# Homo sapiens Beta-adrenergic receptor kinase 1 (GRK2) (entries 1 to 206 of 620)

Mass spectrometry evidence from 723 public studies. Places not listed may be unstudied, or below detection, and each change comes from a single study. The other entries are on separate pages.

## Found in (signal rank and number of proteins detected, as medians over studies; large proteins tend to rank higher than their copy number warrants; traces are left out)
• placenta barrier model — #380 of 7000 (1 study)
• ME-1 cells — #350 of 5800 (1 study)
• stem cell-derived islets — #360 of 4700 (1 study)
• low-density neutrophils — #330 of 3200 (1 study)
• NALM-6 cells — #570 of 8100 (1 study)
• Burkitt lymphoma tumor — #440 of 4900 (1 study)
• TEX cells — #640 of 6800 (1 study)
• SKM-1 cells — #600 of 6000 (1 study)
• lymphoma cell lines — #770 of 9100 (1 study)
• KG-1a cells — #630 of 6000 (1 study)
• KBM-7 cells — #720 of 7500 (1 study)
• OCI-AML2 cells — #610 of 5200 (2 studies, 590 to 630)
• EOL-1 cells — #650 of 5900 (1 study)
• OCI-AML5 cells — #660 of 5900 (1 study)
• neutrophils — #480 of 3100 (4 studies, 390 to 970)
• NB4 cells — #600 of 4900 (2 studies, 600 to 610)
• ML-2 cells — #680 of 5800 (1 study)
• SIG-M5 cells — #690 of 5800 (1 study)
• vertebra bone marrow — #670 of 5400 (1 study)
• CD8+ CAR-T cells — #730 of 6400 (1 study)
• OCI-AML3 cells — #600 of 4300 (3 studies, 480 to 760)
• HL-60 cells — #620 of 4600 (6 studies, 330 to 2200)
• Kasumi-1 cells — #630 of 4500 (3 studies, 550 to 790)
• HEK293 Flp-In cells — #900 of 8400 (1 study)
• THP-1 macrophages (Homo sapiens with Vaccinia virus) — #830 of 7200 (1 study)
• CD4+CCR6+ T cells — #690 of 5000 (1 study)
• PLB-985 cells — #760 of 5900 (1 study)
• PL-21 cells — #750 of 5700 (1 study)
• Mono-Mac-6 cells — #770 of 6000 (1 study)
• blood neutrophils — #630 of 3800 (9 studies, middle half 530 to 710)
• CD34+ hematopoietic stem/progenitor cells — #870 of 7000 (1 study)
• MM6 cells — #810 of 5900 (1 study)
• RS4;11 cells — #810 of 5800 (1 study)
• soleus muscle — #850 of 5800 (1 study)
• U1 cells (Homo sapiens with Human immunodeficiency virus 1) — #900 of 6400 (1 study)
• AML blasts — #800 of 5000 (1 study)
• THP-1 cells (Homo sapiens with Semliki Forest virus) — #810 of 4900 (1 study)
• CD4+ CAR-T cells — #890 of 5100 (1 study)
• pelvis bone marrow — #940 of 5500 (1 study)
• THP-1 macrophages — #960 of 5500 (7 studies, 320 to 3100)
• cardiac organoids — #1100 of 6600 (1 study)
• AML cells — #1000 of 6000 (3 studies, 830 to 2000)
• naive T cells — #980 of 5400 (1 study)
• SET-2 cells — #1000 of 5900 (1 study)
• bone marrow — #830 of 3800 (2 studies, 780 to 880)
• monocytes — #740 of 2900 (4 studies, 670 to 1300)
• CD34+ bone marrow cells — #890 of 4100 (1 study)
• KG-1 cells — #1100 of 6000 (1 study)
• SW1463 cells — #1300 of 8600 (1 study)
• peripheral blood mononuclear cells — #1100 of 5900 (5 studies, 790 to 1500)
• monocytes (Homo sapiens with Zika virus) — #760 of 2800 (1 study)
• urothelial tumoroids — #880 of 3800 (1 study)
• HMy2.C1R cells — #1300 of 7700 (1 study)
• mobilized peripheral blood CD34+ cells — #1300 of 8300 (1 study)
• RC-K8 cells — #1300 of 7800 (1 study)
• MV4-11 cells — #1200 of 6300 (6 studies, 660 to 1900)
• SEM cells — #1300 of 8100 (1 study)
• peripheral blood AML blasts — #1100 of 5500 (1 study)
• THP-1 cells — #990 of 4400 (17 studies, middle half 740 to 1500)
• UT-7 cells — #1100 of 5900 (1 study)
• leukemic stem/progenitor cells — #1300 of 7800 (1 study)
• H441 cells — #1300 of 7700 (2 studies, 880 to 1800)
• peripheral blood leukemia cells — #1100 of 5600 (3 studies, 820 to 1600)
• activated CD4+ T cells — #890 of 3400 (1 study)
• perirhinal cortex — #1100 of 4900 (1 study)
• pleura — #1100 of 5500 (1 study)
• memory T cells — #1100 of 5500 (1 study)
• MM.1S cells — #1100 of 5400 (7 studies, 820 to 1700)
• intermediate monocytes — #1000 of 4100 (1 study)
• lymphoblastoid cells — #950 of 3600 (2 studies, 640 to 1300)
• tonsil — #1100 of 5000 (1 study)
• U937 cells — #1200 of 5400 (6 studies, 790 to 2100)
• VCaP cells — #1300 of 6300 (2 studies, 1100 to 1500)
• induced regulatory T cells — #950 of 3500 (1 study)
• iPSC-derived microglia — #1300 of 6500 (3 studies, 1000 to 1800)
• CD3+ T cells — #920 of 3100 (1 study)
• OCI-Ly1 cells — #1500 of 7900 (1 study)
• Ramos cells — #1200 of 5500 (4 studies, 1000 to 1800)
• bronchoalveolar lavage fluid — #1100 of 4600 (1 study)
• prefrontal cortex — #1600 of 8500 (1 study)
• LP-1 cells — #1600 of 8100 (1 study)
• MUTZ-3 cells — #1100 of 4200 (1 study)
• B cells — #940 of 2900 (3 studies, 780 to 1400)
• Jurkat cells — #1400 of 5900 (18 studies, middle half 970 to 1900)
• conventional CD4+ T cells — #980 of 3000 (1 study)
• JeKo-1 cells — #1300 of 5500 (1 study)
• entorhinal cortex — #1300 of 4800 (1 study)
• chronic lymphocytic leukemia cells — #1100 of 3800 (3 studies, 900 to 1200)
• OPM-2 cells — #1700 of 8100 (1 study)
• SD-1 cells — #1400 of 5700 (1 study)
• HEL92.1.7 cells — #1500 of 5800 (1 study)
• NCI-H1975 cells — #1400 of 5500 (2 studies, 860 to 2000)
• hippocampal graft (Homo sapiens with Mus musculus) — #1700 of 7600 (1 study)
• iPSC-derived dopaminergic neurons — #1800 of 8800 (1 study)
• regulatory T cells — #1100 of 3100 (1 study)
• bone marrow leukemic blasts — #910 of 2200 (1 study)
• T-ALL cells — #1400 of 4800 (2 studies, 1300 to 1400)
• pelvis — #1500 of 5400 (1 study)
• SK-MEL-147 cells — #1800 of 8000 (1 study)
• sputum — #1000 of 2600 (1 study)
• Purkinje cells — #1200 of 3400 (1 study)
• MDA-MB-415 cells — #1300 of 4000 (1 study)
• white matter — #1500 of 5200 (2 studies, 810 to 2100)
• CA1 region of hippocampus — #1500 of 5300 (1 study)
• vertebra — #1500 of 5700 (1 study)
• THP-1 cells (Homo sapiens with Mycobacterium marinum) — #1100 of 3100 (1 study)
• Huh-7 Lunet cells — #1100 of 2700 (1 study)
• gingival crevicular fluid (Homo sapiens with microbial community) — #1000 of 2500 (1 study)
• dentate gyrus — #1400 of 4900 (1 study)
• 3D bone model — #1200 of 3300 (1 study)
• lung adenocarcinoma cells — #1800 of 7100 (2 studies, 1600 to 2000)
• colorectal cancer organoids — #1700 of 6300 (2 studies, 1300 to 2100)
• CD8+ T cells — #1100 of 2600 (3 studies, 920 to 1300)
• MOLT-4 cells — #1600 of 5600 (2 studies, 1400 to 1800)
• cerebral cortex — #1600 of 5500 (5 studies, 190 to 2000)
• MOLM-13 cells — #1500 of 4800 (4 studies, 920 to 2000)
• pancreatic islets — #1800 of 6900 (1 study)
• premotor cortex — #1300 of 3700 (1 study)
• QBI-293 cells — #1800 of 7000 (1 study)
• cultured adipocytes — #1700 of 6000 (1 study)
• T cells — #1300 of 3700 (7 studies, 580 to 1600)
• HCT-15 cells — #1600 of 5400 (1 study)
• peripheral blood leukocytes — #1400 of 4100 (1 study)
• PEER cells — #1300 of 3400 (1 study)
• frontal cortex — #1400 of 3900 (4 studies, 1000 to 2200)
• mammary xenograft tumor (Homo sapiens with Mus musculus) — #2100 of 8100 (1 study)
• A431 cells — #2100 of 7900 (1 study)
• metastatic pancreatic ductal adenocarcinoma tumor — #1900 of 7000 (1 study)
• melanoma — #2000 of 7400 (2 studies, 89 to 3900)
• LS1034 cells — #2100 of 7900 (1 study)
• thymus — #1300 of 3100 (1 study)
• naive B cells — #1000 of 1800 (1 study)
• prostate cancer organoids — #2000 of 7100 (1 study)
• mature monocyte-derived dendritic cells — #1500 of 3800 (1 study)
• CD4+ T cells — #1700 of 5200 (4 studies, 790 to 2500)
• HT-29 cells — #2200 of 8300 (4 studies, 1800 to 3000)
• patient-derived tumoroids — #1900 of 6600 (1 study)
• colon organoids — #1800 of 5400 (2 studies, 1600 to 2000)
• MOLT-16 cells — #1400 of 3400 (1 study)
• SW620 cells — #2000 of 6700 (4 studies, 1200 to 2500)
• OCI cells — #1300 of 2900 (1 study)
• medulloblastoma tumor — #2200 of 8300 (1 study)
• MAST109 cells — #2300 of 8700 (1 study)
• temporal cortex — #1700 of 4800 (2 studies, 1200 to 2200)
• CCRF-CEM cells — #1500 of 3600 (1 study)
• organotypic epidermis — #2000 of 6700 (1 study)
• DKFZ-BT40 cells — #1900 of 5600 (1 study)
• SNU-387 cells — #2000 of 6300 (2 studies, 1600 to 2400)
• circulating osteoprogenitor cells — #1300 of 2900 (1 study)
• hESC-derived organoids — #2100 of 7200 (1 study)
• sperm — #2100 of 6800 (2 studies, 1100 to 3100)
• ALL-SIL cells — #1500 of 3300 (1 study)
• Mast97 cells — #2400 of 8700 (1 study)
• urothelial tumor cells — #1600 of 3700 (1 study)
• GP2d cells — #2100 of 6200 (1 study)
• umbilical cord blood — #1200 of 2200 (1 study)
• brain — #1800 of 4700 (5 studies, 660 to 2800)
• cerebellum — #1600 of 3700 (5 studies, 1300 to 2600)
• prostate tumor orthograft (Homo sapiens with Mus musculus) — #1500 of 3100 (1 study)
• MEG-01 cells — #2300 of 7300 (2 studies, 2200 to 2400)
• HEL cells — #2000 of 5500 (1 study)
• LNCaP AI cells — #2200 of 6700 (1 study)
• monocyte-derived macrophages — #1900 of 5000 (6 studies, 1500 to 2800)
• LNCaP cells — #2200 of 6300 (5 studies, 1000 to 2600)
• platelets — #1600 of 3500 (4 studies, 190 to 2200)
• skull — #1800 of 4200 (2 studies, 1200 to 2400)
• skull bone marrow — #1800 of 4300 (1 study)
• cultured breast cell line — #2300 of 6900 (1 study)
• HSB-2 cells — #1600 of 3300 (1 study)
• OV81.2 cells — #2400 of 7200 (1 study)
• NCI-H660 cells — #2700 of 9500 (1 study)
• HPB-ALL cells — #1600 of 3200 (1 study)
• HCCLM3 cells — #2200 of 5800 (1 study)
• COR-L24 cells — #2600 of 8500 (1 study)
• cortical organoids — #2100 of 5500 (2 studies, 1900 to 2300)
• colon goblet cells — #2400 of 6800 (1 study)
• PSN1 cells — #2700 of 8900 (1 study)
• iPSC-derived cortical neurons — #2100 of 5500 (2 studies, 930 to 3300)
• K562 cells — #2300 of 6200 (19 studies, middle half 2000 to 2800)
• mature monocyte-derived dendritic cells (Homo sapiens with human herpesvirus 1) — #1800 of 3800 (1 study)
• esophagus — #2200 of 5900 (2 studies, 2100 to 2400)
• midbrain organoids — #1900 of 4400 (2 studies, 730 to 3100)
• Huh7 cells — #2600 of 7900 (6 studies, 1600 to 3800)
• MCF-7 cells — #2300 of 6100 (22 studies, middle half 2000 to 3000)
• TT cells — #2600 of 8100 (1 study)
• kidney cortex — #1800 of 3600 (2 studies, 360 to 3100)
• iPSC-derived macrophages — #2100 of 5300 (3 studies, 1300 to 3900)
• LS180 cells — #3100 of 11000 (1 study)
• adipose tissue mast cells — #1600 of 3000 (1 study)
• Merkel cell carcinoma xenograft tumor (Homo sapiens with Mus musculus) — #3000 of 11000 (1 study)
• P12-ICHIKAWA cells — #1700 of 3300 (1 study)
• KM12SM cells — #2400 of 6700 (1 study)
• induced neurons — #2600 of 7600 (3 studies, 720 to 2800)
• BE(2)-C cells — #2600 of 7400 (1 study)
• microglia — #2500 of 7200 (1 study)
• dorsolateral prefrontal cortex — #1600 of 2800 (1 study)
• KARPAS-45 cells — #1700 of 3400 (1 study)
• Huh7 cells (Homo sapiens with SARS coronavirus) — #2400 of 6500 (1 study)
• sensorimotor cortex — #1700 of 3200 (1 study)
• 22Rv1 cells — #2300 of 6000 (5 studies, 1400 to 3700)
• Ishikawa cells — #2500 of 6800 (1 study)
• OECM-1 cells — #2400 of 6700 (1 study)
• glioblastoma cells — #2800 of 8700 (2 studies, 2500 to 3100)
• HEK293A cells — #2000 of 4400 (1 study)
• synovial membrane — #2500 of 7000 (1 study)
• brain organoids (Homo sapiens with Oropouche virus) — #2200 of 5200 (1 study)